Macaca fascicularis brain cDNA clone: QflA-15023, similar to human cyclic AMP phosphoprotein, 19 kD (ARPP-19), mRNA, RefSeq: NM_006628.2 (ARPP19) in Macaca fascicularis

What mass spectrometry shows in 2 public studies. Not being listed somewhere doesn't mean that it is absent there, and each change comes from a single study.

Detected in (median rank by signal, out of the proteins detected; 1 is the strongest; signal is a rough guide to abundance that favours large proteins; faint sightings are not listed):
- cerebral cortex	rank 1600 of 5300 (1 study)
- spinal cord	rank 2400 of 5200 (1 study)

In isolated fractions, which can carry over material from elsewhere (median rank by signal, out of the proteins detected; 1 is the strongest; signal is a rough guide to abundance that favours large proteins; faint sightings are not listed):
- cerebral cortex, synaptosomes	rank 1600 of 7900 (1 study)